# Oryza sativa Os06g0715600 – BRISC and BRCA1-A complex member 2

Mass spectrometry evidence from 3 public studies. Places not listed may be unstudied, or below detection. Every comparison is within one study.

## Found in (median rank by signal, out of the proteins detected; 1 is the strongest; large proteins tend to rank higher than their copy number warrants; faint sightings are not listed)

  leaf | rank 2900 of 7700 (2 studies, 2400 to 3400)
  seedling | rank 2500 of 4200 (1 study)
  seed | rank 3500 of 6000 (1 study)

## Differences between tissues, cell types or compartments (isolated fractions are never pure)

  seed vs leaf [Oryza sativa]: 2x lower (n=3)